== Bacteroides thetaiotaomicron uxaB Altronate oxidoreductase ==

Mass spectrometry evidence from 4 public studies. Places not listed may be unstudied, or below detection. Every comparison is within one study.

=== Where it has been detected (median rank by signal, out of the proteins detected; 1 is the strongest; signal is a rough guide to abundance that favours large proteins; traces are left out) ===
* cultured cells  no. 450 of 1900 (4 studies, 250 to 880)
* cultured cells (Bacteroides thetaiotaomicron with Agathobacter rectalis)  no. 470 of 2000 (1 study)

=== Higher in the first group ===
* Bacteroides thetaiotaomicron VPI-5482 cultures in minimal medium | egg-white protein vs glucose as sole carbon source | 2.2× (n=3)
* Bacteroides thetaiotaomicron VPI-5482 cultures in minimal medium | mucin vs glucose as sole carbon source | 3.2× (n=3)
* Bacteroides thetaiotaomicron VPI-5482 cultures in minimal medium | soy protein vs glucose as sole carbon source | 3.1× (n=3)

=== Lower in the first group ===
* whole cells of Bacteroides thetaiotaomicron VPI-5482 | BT1221 (G6PDH) deletion vs wild type | 2.1× (n=6)
* whole cells of Bacteroides thetaiotaomicron VPI-5482 | rokA (glucokinase) deletion vs wild type | 2× (n=5)
* whole cells of Bacteroides thetaiotaomicron VPI-5482 | rokA deletion in ppGpp0 background vs ppGpp0 alone | 1.9× (n=6)